Proteins co-purifying with FLAG-tagged SH3KBP1 (CIN85) from human HCT116 colorectal cancer cells

FLAG-tagged SH3KBP1 (CIN85) was expressed in HCT116 colorectal cancer cells and pulled down with anti-FLAG beads. It was compared with anti-FLAG pull-downs from empty-vector cells. HCT116 expresses the oncogenic KRAS G13D mutant at transforming levels. CIN85 is an SH3-domain adaptor that partners with CBL and CD2AP in endocytosis of activated EGFR and in actin remodelling.

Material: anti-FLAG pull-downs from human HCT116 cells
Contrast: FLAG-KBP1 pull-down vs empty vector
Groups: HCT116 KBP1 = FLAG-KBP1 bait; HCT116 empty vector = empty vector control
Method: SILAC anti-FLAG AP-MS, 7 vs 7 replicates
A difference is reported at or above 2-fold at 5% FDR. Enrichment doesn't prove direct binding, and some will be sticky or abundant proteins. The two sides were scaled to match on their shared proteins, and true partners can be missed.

Of 725 proteins compared, 22 were enriched.

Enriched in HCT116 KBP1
RIN1/TOGARAM1/BLOC1S3, Ras and Rab interactor 1 | 81×
PIK3AP1, Phosphoinositide 3-kinase adapter protein 1 | 28×
RTKN2, Rhotekin-2 | 16×
CD2AP, CD2-associated protein | 15×
SH3KBP1, SH3 domain-containing kinase-binding protein 1 | 10×
CAPZA1, F-actin-capping protein subunit alpha-1 | 10×
CAPZA2, F-actin-capping protein subunit alpha-2 | 8.9×
ARAP1, Arf-GAP with Rho-GAP domain, ANK repeat and PH domain-containing protein 1 | 8.5×
ASAP1, Arf-GAP with SH3 domain, ANK repeat and PH domain-containing protein 1 | 6.9×
TRIM25, E3 ubiquitin/ISG15 ligase TRIM25 | 6.5×
ARHGAP17, Rho GTPase-activating protein 17 | 6×
MICALL1, MICAL-like protein 1 | 5.9×
USP27X, Ubiquitin carboxyl-terminal hydrolase 27 | 5.9×
ASAP2, Arf-GAP with SH3 domain, ANK repeat and PH domain-containing protein 2 | 4.9×
CAPZB, F-actin-capping protein subunit beta | 4.8×
SYNJ2, Synaptojanin-2 | 4×
ARAP3, Arf-GAP with Rho-GAP domain, ANK repeat and PH domain-containing protein 3 | 3.8×
SH3BP1, SH3 domain-binding protein 1 | 3.8×
ARHGDIA, Rho GDP-dissociation inhibitor 1 | 2.2×
DNMBP, Dynamin-binding protein | 2.1×
CAPNS1, Calpain small subunit 1 | 2×
PDIA3, Protein disulfide-isomerase A3 | 2×

The enriched proteins include RIN1, CD2AP, ARAP1, ASAP1, ASAP2, ARHGAP17, SYNJ2 and USP27X, several of which are known to bind CIN85 SH3 domains through proline-rich motifs. Capping protein subunits come along through the CIN85/CD2AP capping-protein interaction. PIK3AP1 and TRIM25 also appear in these cells. The replicates include repeat MS runs of the same samples.